Mus musculus Cd7 – T-cell antigen CD7

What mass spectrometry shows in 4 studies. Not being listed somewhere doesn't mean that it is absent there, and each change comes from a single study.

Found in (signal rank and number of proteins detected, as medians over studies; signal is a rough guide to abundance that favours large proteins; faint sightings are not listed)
  urine  #790 of 2000 (1 study)

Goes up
  oocytes isolated from mouse ovaries; postnatal day 21 vs day 15: 1.9-fold (n=6)
  24 h urine collections from adult LRP2(fl/fl);apoE-Cre mice; proximal tubule megalin deletion vs Cre-negative control, before cardiac arrest and CPR: 3-fold (n=2)

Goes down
  CD8+ T cells from wild-type mice; CD3/CD28 stimulation for 48 h vs not stimulated, Foxk1 knockout: quantified only in KO unstimulated (n=4)
  cell-surface proteins captured from mouse M1 myeloid leukemia cells; MARCH1 overexpression vs control vector: 1.6-fold (n=5)
  oocytes isolated from mouse ovaries; postnatal day 15 vs day 10: 1.8-fold (n=6)